**Bos taurus COCH (Cochlin)**

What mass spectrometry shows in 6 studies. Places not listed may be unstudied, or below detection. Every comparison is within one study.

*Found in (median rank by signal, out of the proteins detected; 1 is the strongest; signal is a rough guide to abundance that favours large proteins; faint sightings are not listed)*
* oocytes: #140 of 840 (1 study)
* 4-6 cell embryo: #230 of 1600 (1 study)
* 8-12 cell embryo: #230 of 1600 (1 study)
* embryo: #700 of 1700 (1 study)
* vitreous humor: #730 of 1200 (1 study)
* arcuate nucleus: #1800 of 4300 (1 study)
* blastocyst: #1400 of 2000 (1 study)

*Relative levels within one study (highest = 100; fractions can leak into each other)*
* 4-6 cell embryo 100, 8-12 cell embryo 98, blastocyst 15
* ovarian medulla decellularized extracellular matrix 100, ovarian cortex decellularized extracellular matrix 38

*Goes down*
* blastocyst vs 8-12 cell stage [pools of 4 in vivo-developed embryos from Holstein donor cows]: 6.5× (n=4)

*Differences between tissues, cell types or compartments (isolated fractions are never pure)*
* ovarian cortex vs ovarian medulla [Bos taurus decellularized extracellular matrix]: 2.6× lower (n=10)